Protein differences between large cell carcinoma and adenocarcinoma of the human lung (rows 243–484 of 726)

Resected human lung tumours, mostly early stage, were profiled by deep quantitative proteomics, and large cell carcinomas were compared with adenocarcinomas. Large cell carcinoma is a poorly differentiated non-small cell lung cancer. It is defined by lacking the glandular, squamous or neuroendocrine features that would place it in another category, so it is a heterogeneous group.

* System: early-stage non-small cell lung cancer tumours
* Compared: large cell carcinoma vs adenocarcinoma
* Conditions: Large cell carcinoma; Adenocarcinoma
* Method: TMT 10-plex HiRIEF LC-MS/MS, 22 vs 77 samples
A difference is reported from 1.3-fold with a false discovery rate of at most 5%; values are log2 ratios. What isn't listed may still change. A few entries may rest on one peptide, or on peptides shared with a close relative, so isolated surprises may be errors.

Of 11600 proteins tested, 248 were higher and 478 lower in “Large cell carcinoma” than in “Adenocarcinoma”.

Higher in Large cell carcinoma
* HLTF (helicase like transcription factor); +0.6
* PRTFDC1 (Phosphoribosyltransferase domain-containing protein 1); +0.6
* MTFR2 (Mitochondrial fission regulator 2); +0.6
* RFC4 (Replication factor C subunit 4); +0.6
* SRSF5 (Serine/arginine-rich splicing factor 5); +0.6
* PBK (Lymphokine-activated killer T-cell-originated protein kinase); +0.6
* NUSAP1 (Nucleolar and spindle-associated protein 1); +0.6
* WDR76 (WD repeat domain 76); +0.6
* UCK2 (Uridine-cytidine kinase 2); +0.5
* DSCC1 (Sister chromatid cohesion protein DCC1); +0.5
* PSAT1 (Phosphoserine aminotransferase); +0.5
* ORC6 (Origin recognition complex subunit 6); +0.5
* NUF2 (Kinetochore protein Nuf2); +0.5
* SAAL1 (serum amyloid A like 1); +0.5
* SCML2 (Sex comb on midleg-like protein 2); +0.5
* EZH2 (Histone-lysine N-methyltransferase EZH2); +0.5
* SAPCD2 (Suppressor APC domain-containing protein 2); +0.5
* CHAF1A (Chromatin assembly factor 1 subunit A); +0.5
* CENPE (centromere protein E); +0.5
* CENPF (Centromere protein F); +0.5
* TONSL (Tonsoku-like protein); +0.5
* TIPIN (TIMELESS-interacting protein); +0.5
* C1QC (Complement C1q subcomponent subunit C); +0.5
* FBXO5 (F-box only protein 5); +0.5
* UBE2T (ubiquitin conjugating enzyme E2 T); +0.5
* KPNA2 (Importin subunit alpha-1); +0.5
* HIF1A (Hypoxia-inducible factor 1-alpha); +0.5
* HAT1 (Histone acetyltransferase type B catalytic subunit); +0.5
* CENPM (Centromere protein M); +0.5
* ESCO2 (N-acetyltransferase ESCO2); +0.5
* SRSF6 (Serine/arginine-rich splicing factor 6); +0.5
* KIF20A (Kinesin-like protein KIF20A); +0.5
* CCNB2 (G2/mitotic-specific cyclin-B2); +0.5
* STC1 (Stanniocalcin-1); +0.5
* CENPK (centromere protein K); +0.5
* FAM200A (family with sequence similarity 200 member A); +0.5
* FAM111B (Serine protease FAM111B); +0.5
* KIF20B (Kinesin-like protein KIF20B); +0.5
* CENPQ (Centromere protein Q); +0.5
* E2F1 (Transcription factor E2F1); +0.5
* ALKBH2 (DNA oxidative demethylase ALKBH2); +0.5
* PRIM2 (DNA primase large subunit); +0.5
* UBE2S (Ubiquitin-conjugating enzyme E2 S); +0.5
* ARHGAP11A (Rho GTPase-activating protein 11A); +0.5
* SPAG5 (Sperm-associated antigen 5); +0.5
* HELLS (Lymphoid-specific helicase); +0.5
* PCNA (Proliferating cell nuclear antigen); +0.5
* NET1 (Neuroepithelial cell-transforming gene 1 protein); +0.5
* TACC3 (Transforming acidic coiled-coil-containing protein 3); +0.5
* IQGAP3 (Ras GTPase-activating-like protein IQGAP3); +0.5
* DDX21 (Nucleolar RNA helicase 2); +0.5
* GMPS (GMP synthase [glutamine-hydrolyzing]); +0.5
* FKBP4 (Peptidyl-prolyl cis-trans isomerase FKBP4); +0.5
* CCNA2 (Cyclin-A2); +0.5
* MAD2L1 (Mitotic spindle assembly checkpoint protein MAD2A); +0.5
* RTN3 (Reticulon-3); +0.5
* SLC16A1 (Monocarboxylate transporter 1); +0.5
* ASNS (Asparagine synthetase [glutamine-hydrolyzing]); +0.5
* JMJD6 (arginine demethylase and lysine hydroxylase); +0.5
* RFC5 (Replication factor C subunit 5); +0.5
* DNMT3A (DNA (cytosine-5)-methyltransferase 3A); +0.5
* HMMR (Hyaluronan mediated motility receptor); +0.5
* RBL1 (Retinoblastoma-like protein 1); +0.5
* TOPBP1 (DNA topoisomerase II binding protein 1); +0.5
* GMNN (geminin, DNA replication inhibitor); +0.5
* ASF1B (Histone chaperone ASF1B); +0.5
* TMEM106C (transmembrane protein 106C); +0.5
* ZWINT (Outer kinetochore KNL1 complex subunit ZWINT); +0.5
* NCAPH2 (non-SMC condensin II complex subunit H2); +0.5
* CDK2 (Cyclin-dependent kinase 2); +0.5
* DIAPH3 (Protein diaphanous homolog 3); +0.5
* CEP55 (Centrosomal protein of 55 kDa); +0.5
* ZKSCAN1 (Zinc finger protein with KRAB and SCAN domains 1); +0.4
* CASP2 (Caspase-2); +0.4
* MTHFD2 (Bifunctional methylenetetrahydrofolate dehydrogenase/cyclohydrolase, mitochondrial); +0.4
* CDC45 (Cell division control protein 45 homolog); +0.4
* CENPN (Centromere protein N); +0.4
* UBE2E3 (Ubiquitin-conjugating enzyme E2 E3); +0.4
* ZNF711 (Zinc finger protein 711); +0.4
* SASS6 (Spindle assembly abnormal protein 6 homolog); +0.4
* GPATCH4 (G-patch domain containing 4); +0.4
* GAS2L3 (growth arrest specific 2 like 3); +0.4
* MMS22L (MMS22 like, DNA repair protein); +0.4
* CHTF8 (chromosome transmission fidelity factor 8); +0.4
* GINS3 (DNA replication complex GINS protein PSF3); +0.4
* RAD51B (DNA repair protein RAD51 homolog 2); +0.4
* LEO1 (RNA polymerase-associated protein LEO1); +0.4
* DNMT1 (DNA (cytosine-5)-methyltransferase 1); +0.4
* HAUS6 (HAUS augmin-like complex subunit 6); +0.4
* RIF1 (Telomere-associated protein RIF1); +0.4
* RAD51AP1 (RAD51-associated protein 1); +0.4
* ATAD2 (ATPase family AAA domain-containing protein 2); +0.4
* RAD51C (RAD51 paralog C); +0.4
* CMSS1 (Protein CMSS1); +0.4
* MND1 (Meiotic nuclear division protein 1 homolog); +0.4
* RFC2 (Replication factor C subunit 2); +0.4
* PKMYT1 (Membrane-associated tyrosine- and threonine-specific cdc2-inhibitory kinase); +0.4
* BRIP1 (Fanconi anemia group J protein); +0.4
* NASP (Nuclear autoantigenic sperm protein); +0.4
* DEPDC1 (DEP domain-containing protein 1A); +0.4
* ACBD7 (Acyl-CoA-binding domain-containing protein 7); +0.4
* POLE (DNA polymerase epsilon catalytic subunit A); +0.4
* PAQR4 (progestin and adipoQ receptor family member 4); +0.4
* EIF4G1 (Eukaryotic translation initiation factor 4 gamma 1); +0.4
* NSD2 (Histone-lysine N-methyltransferase NSD2); +0.4
* ARHGAP19 (Rho GTPase-activating protein 19); +0.4
* ASPM (Abnormal spindle-like microcephaly-associated protein); +0.4
* TUSC1 (Tumor suppressor candidate gene 1 protein); +0.4
* RAD51 (DNA repair protein RAD51 homolog 1); +0.4
* BLM (RecQ-like DNA helicase BLM); +0.4
* MYC (Myc proto-oncogene protein); +0.4
* SPDL1 (Protein Spindly); +0.4
* POLD2 (DNA polymerase delta subunit 2); +0.4
* RFC3 (Replication factor C subunit 3); +0.4
* TRA2B (Transformer-2 protein homolog beta); +0.4
* ZC3H8 (zinc finger CCCH-type containing 8); +0.4
* DOT1L (Histone-lysine N-methyltransferase, H3 lysine-79 specific); +0.4
* UHRF1 (E3 ubiquitin-protein ligase UHRF1); +0.4
* MCM8 (DNA helicase MCM8); +0.4
* CDCA7L (Cell division cycle-associated 7-like protein); +0.4
* DDX18 (ATP-dependent RNA helicase DDX18); +0.4

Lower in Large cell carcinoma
* GPR39 (G-protein coupled receptor 39); -0.7
* SORBS2 (sorbin and SH3 domain containing 2); -0.7
* AHCYL2 (adenosylhomocysteinase like 2); -0.7
* TPSAB1 (Tryptase alpha/beta-1); -0.7
* FHL1 (Four and a half LIM domains protein 1); -0.7
* LRRC23 (Leucine-rich repeat-containing protein 23); -0.7
* CROCC2 (ciliary rootlet coiled-coil, rootletin family member 2); -0.7
* PALM3 (Paralemmin-3); -0.7
* ADGRF5 (Adhesion G protein-coupled receptor F5); -0.7
* LRRN4 (Leucine-rich repeat neuronal protein 4); -0.7
* ADGRG2 (Adhesion G-protein coupled receptor G2); -0.7
* RMDN2 (Regulator of microtubule dynamics protein 2); -0.7
* ST6GALNAC1 (Alpha-N-acetylgalactosaminide alpha-2,6-sialyltransferase 1); -0.7
* NCALD (Neurocalcin-delta); -0.7
* DDAH1 (N(G),N(G)-dimethylarginine dimethylaminohydrolase 1); -0.7
* DPYSL2 (dihydropyrimidinase like 2); -0.7
* TNFRSF11A (Tumor necrosis factor receptor superfamily member 11A); -0.7
* PRKG1 (cGMP-dependent protein kinase 1); -0.7
* SYTL2 (synaptotagmin like 2); -0.7
* MFSD4A (major facilitator superfamily domain containing 4A); -0.7
* TSGA10 (Testis-specific gene 10 protein); -0.7
* GOLGA7B (golgin A7 family member B); -0.7
* NEGR1 (Neuronal growth regulator 1); -0.7
* UBXN10 (UBX domain-containing protein 10); -0.7
* FOLR1 (Folate receptor alpha); -0.7
* SCIN (Scinderin); -0.7
* CNN1 (Calponin-1); -0.7
* MAB21L4 (Protein mab-21-like 4); -0.7
* SGPP2 (Sphingosine-1-phosphate phosphatase 2); -0.7
* TRIM2 (Tripartite motif-containing protein 2); -0.6
* KIAA0408 (Uncharacterized protein KIAA0408); -0.6
* FUT2 (fucosyltransferase 2); -0.6
* SULT1C2 (Sulfotransferase 1C2); -0.6
* TMEM163 (Transmembrane protein 163); -0.6
* MACC1 (Metastasis-associated in colon cancer protein 1); -0.6
* HSPB6 (Heat shock protein beta-6); -0.6
* NOG (Noggin); -0.6
* ACAD8 (Isobutyryl-CoA dehydrogenase, mitochondrial); -0.6
* ESYT3 (Extended synaptotagmin-3); -0.6
* CCDC181 (Coiled-coil domain-containing protein 181); -0.6
* KRT8 (Keratin, type II cytoskeletal 8); -0.6
* KANK4 (KN motif and ankyrin repeat domain-containing protein 4); -0.6
* CTSH (cathepsin H); -0.6
* PAPPA (Pappalysin-1); -0.6
* MICAL2 ([F-actin]-monooxygenase MICAL2); -0.6
* CRLF1 (Cytokine receptor-like factor 1); -0.6
* GSDMB (Gasdermin-B); -0.6
* PBLD (Phenazine biosynthesis-like domain-containing protein); -0.6
* KCNJ15 (ATP-sensitive inward rectifier potassium channel 15); -0.6
* PLXNA2 (Plexin-A2); -0.6
* HS6ST2 (Heparan-sulfate 6-O-sulfotransferase 2); -0.6
* HLA-DQB2 (HLA class II histocompatibility antigen, DQ beta 2 chain); -0.6
* KCTD14 (BTB/POZ domain-containing protein KCTD14); -0.6
* DNALI1 (dynein axonemal light intermediate chain 1); -0.6
* LY75-CD302 (LY75-CD302 readthrough); -0.6
* FAAH (Fatty-acid amide hydrolase 1); -0.6
* PID1 (PTB-containing, cubilin and LRP1-interacting protein); -0.6
* HMCN1 (Hemicentin-1); -0.6
* KRT7 (Keratin, type II cytoskeletal 7); -0.6
* LMOD1 (Leiomodin-1); -0.6
* MUC1 (mucin 1, cell surface associated); -0.6
* AMY1B (Alpha-amylase 1B); -0.6
* LRRC17 (Leucine-rich repeat-containing protein 17); -0.6
* SLC22A5 (solute carrier family 22 member 5); -0.6
* GPC4 (Glypican-4); -0.6
* KRT18 (Keratin, type I cytoskeletal 18); -0.6
* MRGPRF (Mas-related G-protein coupled receptor member F); -0.6
* DKK2 (Dickkopf-related protein 2); -0.6
* SCN4B (Sodium channel regulatory subunit beta-4); -0.6
* GEM (GTP-binding protein GEM); -0.6
* TTC22 (Tetratricopeptide repeat protein 22); -0.6
* CAV1 (Caveolin-1); -0.6
* AOC3 (Amine oxidase [copper-containing] 3); -0.6
* ECHDC2 (Enoyl-CoA hydratase domain-containing protein 2, mitochondrial); -0.6
* TRPC6 (Short transient receptor potential channel 6); -0.6
* COL6A6 (Collagen alpha-6(VI) chain); -0.6
* MAP6 (Microtubule-associated protein 6); -0.6
* ACOX2 (Peroxisomal acyl-coenzyme A oxidase 2); -0.6
* KRT18 (keratin 18); -0.6
* CHDH (Choline dehydrogenase, mitochondrial); -0.6
* LAMP5 (Lysosome-associated membrane glycoprotein 5); -0.6
* NPR3 (Atrial natriuretic peptide receptor 3); -0.6
* SFTPD (Pulmonary surfactant-associated protein D); -0.6
* SEPT4 (septin 4); -0.6
* SYNPO2 (Synaptopodin-2); -0.6
* TSPAN7 (Tetraspanin-7); -0.6
* DAAM2 (Disheveled-associated activator of morphogenesis 2); -0.6
* GNA14 (Guanine nucleotide-binding protein subunit alpha-14); -0.6
* WNT7B (Wnt family member 7B); -0.6
* MEGF6 (Multiple epidermal growth factor-like domains protein 6); -0.6
* ABCC3 (ATP-binding cassette sub-family C member 3); -0.6
* SPEG (Striated muscle preferentially expressed protein kinase); -0.6
* SMCO3 (Single-pass membrane and coiled-coil domain-containing protein 3); -0.6
* PDZK1IP1 (PDZK1-interacting protein 1); -0.6
* MAOB (Amine oxidase [flavin-containing] B); -0.6
* PLA1A (Phospholipase A1 member A); -0.6
* COBL (Protein cordon-bleu); -0.6
* PLAT (Tissue-type plasminogen activator); -0.6
* FOXF2 (forkhead box F2); -0.6
* HSD17B6 (17-beta-hydroxysteroid dehydrogenase type 6); -0.6
* FUCA1 (Tissue alpha-L-fucosidase); -0.6
* TOX3 (TOX high mobility group box family member 3); -0.6
* CHRDL1 (Chordin-like protein 1); -0.6
* PLA2G4F (Cytosolic phospholipase A2 zeta); -0.6
* ELN (elastin); -0.6
* FCGBP (IgGFc-binding protein); -0.6
* C1QTNF7 (Complement C1q tumor necrosis factor-related protein 7); -0.6
* SYBU (syntabulin); -0.6
* FMN1 (Formin-1); -0.6
* ADAMTSL5 (ADAMTS like 5); -0.6
* SCUBE3 (Signal peptide, CUB and EGF-like domain-containing protein 3); -0.6
* LGALS3BP (Galectin-3-binding protein); -0.6
* UNC5CL (UNC5C-like protein); -0.6
* RASEF (Ras and EF-hand domain-containing protein); -0.6
* PPP1R12B (Protein phosphatase 1 regulatory subunit 12B); -0.6
* ACSM3 (acyl-CoA synthetase medium chain family member 3); -0.6
* FGF2 (Fibroblast growth factor 2); -0.6
* ATP1A2 (ATPase Na+/K+ transporting subunit alpha 2); -0.6
* PLCXD3 (phosphatidylinositol specific phospholipase C X domain containing 3); -0.6
* ASPA (Aspartoacylase); -0.6
* HSPB7 (Heat shock protein beta-7); -0.6